# LOC101246121, T-complex protein 1 subunit delta in Solanum lycopersicum

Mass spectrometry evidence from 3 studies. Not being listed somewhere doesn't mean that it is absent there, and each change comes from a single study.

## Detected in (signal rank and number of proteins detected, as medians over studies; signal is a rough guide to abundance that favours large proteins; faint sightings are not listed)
stamen: #120 of 2100 (1 study)
leaf: #580 of 2100 (1 study)

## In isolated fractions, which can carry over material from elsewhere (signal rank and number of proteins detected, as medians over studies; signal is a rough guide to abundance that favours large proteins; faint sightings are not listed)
phloem exudate: #540 of 1900 (1 study)